== cest-4, COesterase domain-containing protein in Caenorhabditis elegans ==

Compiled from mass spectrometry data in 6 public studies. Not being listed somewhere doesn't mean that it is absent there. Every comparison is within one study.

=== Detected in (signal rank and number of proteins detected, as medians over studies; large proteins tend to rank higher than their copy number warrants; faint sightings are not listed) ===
- whole organism; rank 1100 of 2200 (2 studies, 520 to 1600)
- intestine; rank 1100 of 1800 (1 study)
- whole animal; rank 2200 of 6000 (1 study)
- young adult; rank 3200 of 4900 (1 study)

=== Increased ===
- adult day 10 vs adult day 5 — single whole adult Caenorhabditis elegans worms — quantified only in Day 10 (n=10)

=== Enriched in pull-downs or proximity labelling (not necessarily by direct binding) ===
- UFD-3 TurboID pull-down vs no TurboID control — streptavidin pull-downs from Caenorhabditis elegans worms — quantified only in UFD-3 TurboID (n=3)

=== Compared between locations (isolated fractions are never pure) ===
- gonad vs intestine — Caenorhabditis elegans — quantified only in intestine (n=3)